# Trip13 (Pachytene checkpoint protein 2 homolog), Rattus norvegicus

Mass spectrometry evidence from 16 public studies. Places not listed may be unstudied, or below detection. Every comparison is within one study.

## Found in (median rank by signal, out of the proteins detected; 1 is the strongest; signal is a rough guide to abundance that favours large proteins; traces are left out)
primitive heart tube | #1200 of 7100 (1 study)
spermatids | #930 of 4200 (1 study)
INS-1 832/13 cells | #850 of 3200 (1 study)
heart primordium | #1300 of 7200 (1 study)
spermatocytes | #1100 of 4300 (1 study)
Sertoli cells | #1500 of 4400 (1 study)
PC12 cells | #1600 of 3600 (1 study)
astrocytes | #1600 of 3700 (1 study)
thymus | #1700 of 3800 (1 study)
INS-1E cells | #2800 of 10000 (1 study)
RCS cells | #1700 of 3400 (1 study)
NR8383 cells | #2700 of 6000 (1 study)
INS-1 cells | #2500 of 5000 (1 study)
testis | #2000 of 3000 (4 studies, 1600 to 3400)
cultured neuronal cells | #4300 of 6300 (1 study)

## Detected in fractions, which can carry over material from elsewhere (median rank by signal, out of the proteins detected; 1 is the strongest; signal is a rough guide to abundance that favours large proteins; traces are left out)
INS-1E cells, cytoplasm | #1400 of 6800 (1 study)

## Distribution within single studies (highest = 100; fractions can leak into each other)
fractions of INS-1E cells: cytoplasm 100, whole 32, nucleus 2, membranes 1

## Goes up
ATG5 knockout vs wild type, in rat PC12 cells (total cell lysate): 2.5x (n=3)

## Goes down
Torin1 vs untreated, wild type, in rat RCS chondrosarcoma cells: 1.5x (n=4)

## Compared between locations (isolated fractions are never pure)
cytoplasm vs total lysate, in Rattus norvegicus INS-1E cells: 2.3x higher (n=3)
membrane fraction vs total lysate, in Rattus norvegicus INS-1E cells: 28x lower (n=3)
nucleus vs total lysate, in Rattus norvegicus INS-1E cells: 16x lower (n=3)